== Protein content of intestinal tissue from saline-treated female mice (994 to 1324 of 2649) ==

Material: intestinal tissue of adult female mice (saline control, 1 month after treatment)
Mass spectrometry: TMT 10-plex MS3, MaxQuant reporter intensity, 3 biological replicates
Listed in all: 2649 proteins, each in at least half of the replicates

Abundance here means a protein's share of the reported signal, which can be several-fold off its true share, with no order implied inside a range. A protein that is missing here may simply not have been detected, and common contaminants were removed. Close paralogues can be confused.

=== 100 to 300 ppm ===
ATP-binding cassette sub-family E member 1 (Abce1); Annexin A11 (Anxa11); Basal cell adhesion molecule (Bcam); Coxsackievirus and adenovirus receptor homolog (Cxadr); Epiplakin (Eppk1); Glutathione S-transferase Mu 7 (Gstm7); Heterogeneous nuclear ribonucleoprotein L (Hnrnpl); Pro-interleukin-16 (Il16); Lysozyme C-1 (Lyz1/Lyz2); OCIA domain-containing protein 2 (Ociad2); PDZ and LIM domain protein 1 (Pdlim1); Prostaglandin F2 receptor negative regulator (Ptgfrn); Ras-related C3 botulinum toxin substrate 1 (Rac1); Small ribosomal subunit protein eS8 (Rps8); Sorting and assembly machinery component 50 homolog (Samm50); Sulfotransferase 1B1 (Sult1b1); T-complex protein 1 subunit alpha (Tcp1); Tenascin X (Tnxb).

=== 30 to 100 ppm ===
Mitochondrial potassium channel ATP-binding subunit (Abcb8); ATP-binding cassette sub-family C member 2 (Abcc2); ATP-binding cassette sub-family D member 3 (Abcd3); ATP-binding cassette sub-family F member 2 (Abcf2); 3-ketoacyl-CoA thiolase, mitochondrial (Acaa2); Low molecular weight phosphotyrosine protein phosphatase (Acp1); Proteasomal ubiquitin receptor ADRM1 (Adrm1); Adenylosuccinate lyase (Adsl); Protein argonaute-2 (Ago2).
Agrin (Agrn); S-adenosylhomocysteine hydrolase-like protein 1 (Ahcyl1); Adenylate kinase 2, mitochondrial (Ak2); Aldo-keto reductase a (Akr1c12); Polyunsaturated fatty acid lipoxygenase ALOX15 (Alox15); Annexin A3 (Anxa3); AP-1 complex subunit gamma-1 (Ap1g1); AP-3 complex subunit delta-1 (Ap3d1); Apoptosis inhibitor 5 (Api5).
Aquaporin-1 (Aqp1); ADP-ribosylation factor-like protein 8B (Arl8b); Actin-related protein 2/3 complex subunit 1A (Arpc1a); ATP synthase F(1) complex subunit epsilon, mitochondrial (Atp5f1e); ATP synthase F(0) complex subunit e, mitochondrial (Atp5me); ATP synthase F(0) complex subunit g, mitochondrial (Atp5mg); Beta-1,4 N-acetylgalactosaminyltransferase 1 (B4galnt1); BAG family molecular chaperone regulator 1 (Bag1); Tyrosine-protein kinase BAZ1B (Baz1b).
Complement C4-B (C4b); Carbonic anhydrase 13 (Ca13); Calcium/calmodulin-dependent protein kinase type II subunit delta (Camk2d); Calpain-2 catalytic subunit (Capn2); Cysteine--tRNA ligase, cytoplasmic (Cars1); T-complex protein 1 subunit beta (Cct2); T-complex protein 1 subunit theta (Cct8); CD151 antigen (Cd151); Leukocyte surface antigen CD47 (Cd47).
CD63 antigen (Cd63); Centromere-associated protein E (Cenpe); Complement factor B (Cfb); Complement factor H (Cfh); Complement factor I (Cfi); Cofilin-1 (Cfl1); Cingulin (Cgn); Acidic mammalian chitinase (Chia); Calcineurin B homologous protein 1 (Chp1).
Chloride intracellular channel protein 5 (Clic5); 2',3'-cyclic-nucleotide 3'-phosphodiesterase (Cnp); Cytochrome c oxidase assembly factor 7 (Coa7); Collagen alpha-1(XV) chain (Col15a1); Collagen alpha-2(VI) chain (Col6a2); Coronin-2A (Coro2a); Coronin-7 (Coro7); Coactosin-like protein (Cotl1); Cytochrome c oxidase subunit 6B1 (Cox6b1).
Cytochrome c oxidase subunit 7A2, mitochondrial (Cox7a2); Carboxypeptidase E (Cpe); Copine-1 (Cpne1); Carnitine O-palmitoyltransferase 1, liver isoform (Cpt1a); Complement component receptor 1-like protein (Cr1l); Protein disulfide isomerase Creld2 (Creld2); Casein kinase II subunit beta (Csnk2b); Transcriptional repressor CTCF (Ctcf); CUB and zona pellucida-like domain-containing protein 1 (Cuzd1).
Cytochrome c1, heme protein, mitochondrial (Cyc1); Cytochrome P450 2C40 (Cyp2c40); Cytochrome P450 3A11 (Cyp3a11/Cyp3a41a); Cytochrome P450 4B1 (Cyp4b1); Leukotriene-B4 omega-hydroxylase 3 (Cyp4f14); CXXC motif containing zinc binding protein (Czib); Dystroglycan 1 (Dag1); Aspartate--tRNA ligase, cytoplasmic (Dars1); DDB1- and CUL4-associated factor 8 (Dcaf8).
Triacylglycerol hydrolase DDHD2 (Ddhd2); Probable ATP-dependent RNA helicase DDX17 (Ddx17); Nucleolar RNA helicase 2 (Ddx21); Spliceosome RNA helicase Ddx39b (Ddx39b); ATP-dependent RNA helicase DDX3Y (Ddx3y); Dihydroorotate dehydrogenase (quinone), mitochondrial (Dhodh); Scavenger receptor cysteine-rich domain-containing protein DMBT1 (Dmbt1); DNA (cytosine-5)-methyltransferase 1 (Dnmt1); Dihydropyrimidinase-related protein 3 (Dpysl3).
Desmocollin-2 (Dsc2); Cytoplasmic dynein 1 intermediate chain 2 (Dync1i2); Peroxisomal bifunctional enzyme (Ehhadh); Eukaryotic translation initiation factor 2 subunit 1 (Eif2s1); Eukaryotic translation initiation factor 3 subunit A (Eif3a); Eukaryotic initiation factor 4A-III (Eif4a3); Echinoderm microtubule-associated protein-like 1 (Eml1); Cytosolic endo-beta-N-acetylglucosaminidase (Engase); Ectonucleoside triphosphate diphosphohydrolase 5 (Entpd5).
Erlin-1 (Erlin1); ERO1-like protein alpha (Ero1a); Endoplasmic reticulum resident protein 29 (Erp29); Persulfide dioxygenase ETHE1, mitochondrial (Ethe1); Fatty-acid amide hydrolase 1 (Faah); Fatty acid-binding protein 5 (Fabp5); Fibrillin-1 (Fbn1); Peptidyl-prolyl cis-trans isomerase FKBP2 (Fkbp2); Protein FRG1 (Frg1).
Alpha-(1,6)-fucosyltransferase (Fut8); N-acetylgalactosamine-6-sulfatase (Galns); Polypeptide N-acetylgalactosaminyltransferase 1 (Galnt1); Glutamate--cysteine ligase catalytic subunit (Gclc); Glutamate--cysteine ligase regulatory subunit (Gclm); PDZ domain-containing protein GIPC2 (Gipc2); Glycerol kinase (Gk); Beta-galactosidase (Glb1); CAR-like soluble protein (Gm1123).
Ganglioside GM2 activator (Gm2a); Guanine nucleotide-binding protein G(i) subunit alpha-2 (Gnai2/Gnai3/Gnai1); Glucosamine 6-phosphate N-acetyltransferase (Gnpnat1); Golgin B1 (Golgb1); Glutathione peroxidase 3 (Gpx3); Glutathione S-transferase A3 (Gsta3); Glutathione S-transferase theta-1 (Gstt1); GTP-binding protein 1 (Gtpbp1); Beta-glucuronidase (Gusb).
Histone H1.2 (H1-2); Class II histocompatibility antigen, M beta 1 chain (H2-DMb1); Trifunctional enzyme subunit beta, mitochondrial (Hadhb); Histidine--tRNA ligase, mitochondrial (Hars2); Hemoglobin subunit alpha (Hba); Host cell factor 1 (Hcfc1); Adenosine 5'-monophosphoramidase HINT1 (Hint1); High mobility group protein B1 (Hmgb1); High mobility group protein B2 (Hmgb2).
Heterogeneous nuclear ribonucleoprotein A1 (Hnrnpa1); Heterogeneous nuclear ribonucleoprotein A3 (Hnrnpa3); Heterogeneous nuclear ribonucleoprotein A/B (Hnrnpab); Heterogeneous nuclear ribonucleoprotein D0 (Hnrnpd); Heterogeneous nuclear ribonucleoprotein H (Hnrnph1); Heterogeneous nuclear ribonucleoprotein M (Hnrnpm); Heterogeneous nuclear ribonucleoprotein Q (Hnrnpr); Hippocalcin-like protein 1 (Hpcal1/Hpca); 60 kDa heat shock protein, mitochondrial (Hspd1).
17S U2 SnRNP complex component HTATSF1 (Htatsf1); Isoleucine--tRNA ligase, cytoplasmic (Iars1); Intercellular adhesion molecule 1 (Icam1); Isocitrate dehydrogenase [NAD] subunit gamma 1, mitochondrial (Idh3g); Ig gamma-2A chain C region secreted form (Ighg2c); Ig gamma-3 chain C region (Ighg3); Immunoglobulin heavy variable 1-77 (Ighv1-77); 2-hydroxyacyl-CoA lyase 2 (Ilvbl); Inosine-5'-monophosphate dehydrogenase 2 (Impdh2).
Importin-5 (Ipo5); Integrin alpha-2 (Itga2); Integrin alpha-M (Itgam); Inter alpha-trypsin inhibitor, heavy chain 4 (Itih4); Immunoglobulin J chain (Jchain); Laminin subunit alpha-4 (Lama4); Laminin subunit beta-2 (Lamb2); Galectin-8 (Lgals8); Phospholysine phosphohistidine inorganic pyrophosphate phosphatase (Lhpp).
Leucyl-cystinyl aminopeptidase (Lnpep); Lipopolysaccharide-responsive and beige-like anchor protein (Lrba); Leucine-rich repeat-containing protein 19 (Lrrc19); U6 snRNA-associated Sm-like protein LSm2 (Lsm2); U6 snRNA-associated Sm-like protein LSm4 (Lsm4); U6 snRNA-associated Sm-like protein LSm7 (Lsm7); Lumican (Lum); Core histone macro-H2A.1 (Macroh2a1); Lysosomal alpha-mannosidase (Man2b1).
Mitogen-activated protein kinase 3 (Mapk3); Microtubule-associated protein RP/EB family member 2 (Mapre2); Mannose-binding protein C (Mbl2); Malignant T-cell-amplified sequence 1 (Mcts1); LRP chaperone MESD (Mesd); 2-acylglycerol O-acyltransferase 2 (Mogat2); Mannose-P-dolichol utilization defect 1 protein (Mpdu1); S-methyl-5'-thioadenosine phosphorylase (Mtap); ATP synthase F(0) complex subunit a (Mtatp6).
ATP synthase F(0) complex subunit 8 (Mtatp8); Mucin 17, cell surface associated (Muc17); Myosin regulatory light chain 12B (Myl12b); N-acetyl-D-glucosamine kinase (Nagk); NADH dehydrogenase [ubiquinone] 1 beta subcomplex subunit 6 (Ndufb6); NADH dehydrogenase [ubiquinone] 1 beta subcomplex subunit 7 (Ndufb7); NADH dehydrogenase [ubiquinone] iron-sulfur protein 8, mitochondrial (Ndufs8); Glycylpeptide N-tetradecanoyltransferase 1 (Nmt1); NPC intracellular cholesterol transporter 2 (Npc2).
NudC domain-containing protein 1 (Nudcd1); NAD-capped RNA hydrolase NUDT12 (Nudt12); Cleavage and polyadenylation specificity factor subunit 5 (Nudt21); Nuclear pore complex protein Nup133 (Nup133); Bifunctional 3'-phosphoadenosine 5'-phosphosulfate synthase 1 (Papss1); Phenazine biosynthesis-like domain-containing protein 1 (Pbld1); Poly(rC)-binding protein 1 (Pcbp1); Proprotein convertase subtilisin/kexin type 5 (Pcsk5); Choline-phosphate cytidylyltransferase A (Pcyt1a).
Ethanolamine-phosphate cytidylyltransferase (Pcyt2); PDZ and LIM domain protein 3 (Pdlim3); PDZ and LIM domain protein 7 (Pdlim7); Platelet endothelial cell adhesion molecule (Pecam1); Prefoldin subunit 2 (Pfdn2); Prefoldin subunit 4 (Pfdn4); Prefoldin subunit 5 (Pfdn5); Phosphatidylinositol 5-phosphate 4-kinase type-2 gamma (Pip4k2c); PITH domain-containing protein 1 (Pithd1).
Phosphatidylinositol transfer protein beta isoform (Pitpnb); 5'-3' exonuclease PLD4 (Pld4); N-fatty-acyl-amino acid synthase/hydrolase PM20D1 (Pm20d1); Bifunctional polynucleotide phosphatase/kinase (Pnkp); Peptidyl-prolyl cis-trans isomerase E (Ppie); Peptidyl-prolyl cis-trans isomerase-like 1 (Ppil1); Protein phosphatase 1A (Ppm1a); Serine/threonine-protein phosphatase 2A catalytic subunit beta isoform (Ppp2cb); Glucosidase 2 subunit beta (Prkcsh).
Protein arginine N-methyltransferase 5 (Prmt5); Pre-mRNA-processing-splicing factor 8 (Prpf8); Peripherin (Prph); 26S proteasome regulatory subunit 10B (Psmc6); Proteasome activator complex subunit 2 (Psme2); Polypyrimidine tract-binding protein 1 (Ptbp1); Tyrosine-protein phosphatase non-receptor type 6 (Ptpn6); Queuosine 5'-phosphate N-glycosylase/hydrolase (QNG1); Sulfhydryl oxidase 1 (Qsox1).
Ras-related protein Rab-17 (Rab17); Ras-related protein Rab-8A (Rab8a/Rab8b); mRNA export factor (Rae1); Ras-related protein Ral-A (Rala); E3 SUMO-protein ligase RanBP2 (Ranbp2); Arginine--tRNA ligase, cytoplasmic (Rars1); Histone-binding protein RBBP7 (Rbbp7); Ribokinase (Rbks); RNA-binding protein 47 (Rbm47).
RNA-binding protein 8A (Rbm8a); Retinoid-binding protein 7 (Rbp7); Cis-retinol/androgen dehydrogenase type 3 (Rdh9); Protein RER1 (Rer1); Oligoribonuclease, mitochondrial (Rexo2); Regucalcin (Rgn); 2-iminobutanoate/2-iminopropanoate deaminase (Rida); Ribonuclease pancreatic (Rnase1); Large ribosomal subunit protein uL5 (Rpl11).
Large ribosomal subunit protein eL14 (Rpl14); Large ribosomal subunit protein eL18 (Rpl18); Large ribosomal subunit protein uL15 (Rpl27a); Large ribosomal subunit protein eL32 (Rpl32); Large ribosomal subunit protein eL34 (Rpl34); Large ribosomal subunit protein uL29 (Rpl35); Large ribosomal subunit protein uL30 (Rpl7); Large ribosomal subunit protein P1 (Rplp1); Small ribosomal subunit protein uS15 (Rps13).
Small ribosomal subunit protein uS9 (Rps16); Small ribosomal subunit protein eS19 (Rps19); Small ribosomal subunit protein eS25 (Rps25); Reticulon-3 (Rtn3); Reticulon-4 (Rtn4); Phosphatidylinositol-3-phosphatase SAC1 (Sacm1l); Store-operated calcium entry-associated regulatory factor (Saraf); Serine--tRNA ligase, mitochondrial (Sars2); Protein SEC13 homolog (Sec13).
SEC14-like protein 2 (Sec14l2); SEC23-interacting protein (Sec23ip); O-phosphoseryl-tRNA(Sec) selenium transferase (Sepsecs); Septin-11 (Septin11); R86 (Serpinb9b); Antithrombin-III (Serpinc1); Actin-histidine N-methyltransferase (Setd3); Splicing factor 3B subunit 1 (Sf3b1); Sphingosine-1-phosphate lyase 1 (Sgpl1).
Superkiller complex protein 8 (Skic8); Mitochondrial 2-oxoglutarate/malate carrier protein (Slc25a11); Mitochondrial ornithine transporter 1 (Slc25a15); Mitochondrial carnitine/acylcarnitine carrier protein (Slc25a20); ADP/ATP translocase 1 (Slc25a4); Solute carrier family 25 member 45 (Slc25a45); Sodium-dependent neutral amino acid transporter B(0)AT1 (Slc6a19); Mothers against decapentaplegic homolog 4 (Smad4); Structural maintenance of chromosomes protein 1A (Smc1a).
Staphylococcal nuclease domain-containing protein 1 (Snd1); Small nuclear ribonucleoprotein Sm D1 (Snrpd1); Small nuclear ribonucleoprotein E (Snrpe); Small nuclear ribonucleoprotein F (Snrpf); Signal peptide peptidase-like 2A (Sppl2a); Sulfide:quinone oxidoreductase, mitochondrial (Sqor); Sorcin (Sri); Signal recognition particle receptor subunit beta (Srprb); Translocon-associated protein subunit alpha (Ssr1).
STAM-binding protein (Stambp); Stomatin-like protein 2, mitochondrial (Stoml2); Dolichyl-diphosphooligosaccharide--protein glycosyltransferase subunit STT3A (Stt3a); Succinate--CoA ligase [ADP-forming] subunit beta, mitochondrial (Sucla2); Succinate--CoA ligase [GDP-forming] subunit beta, mitochondrial (Suclg2); FACT complex subunit SPT16 (Supt16h); Surfeit locus protein 4 (Surf4); Syncollin (Sycn); Transgelin (Tagln).
Tubulin-folding cofactor B (Tbcb); F-box-like/WD repeat-containing protein TBL1XR1 (Tbl1xr1); Protein THEM6 (Them6); Transmembrane emp24 domain-containing protein 3 (Tmed3); Transmembrane protease serine 4 (Tmprss4); Thiamine pyrophosphokinase 1 (Tpk1); Tropomyosin 3, gamma (Tpm3); Nucleoprotein TPR (Tpr); Tripartite motif-containing protein 2 (Trim2).
Translin-associated protein X (Tsnax); UDP-N-acetylhexosamine pyrophosphorylase-like protein 1 (Uap1l1); NEDD8-conjugating enzyme Ubc12 (Ube2m); Ubiquitin recognition factor in ER-associated degradation protein 1 (Ufd1); UTP--glucose-1-phosphate uridylyltransferase (Ugp2); UDP-glucuronosyltransferase 2A3 (Ugt2a3); Cytochrome b-c1 complex subunit 2, mitochondrial (Uqcrc2); Cytochrome b-c1 complex subunit 6, mitochondrial (Uqcrh); Ubiquitin carboxyl-terminal hydrolase 14 (Usp14).
Ubiquitin carboxyl-terminal hydrolase 5 (Usp5); Vacuolar protein sorting-associated protein 29 (Vps29); von Willebrand factor (Vwf); WD repeat domain phosphoinositide-interacting protein 4 (Wdr45); Tyrosine-protein kinase Yes (Yes1); BUB3-interacting and GLEBS motif-containing protein ZNF207 (Znf207); Zinc finger ZZ-type and EF-hand domain-containing protein 1 (Zzef1).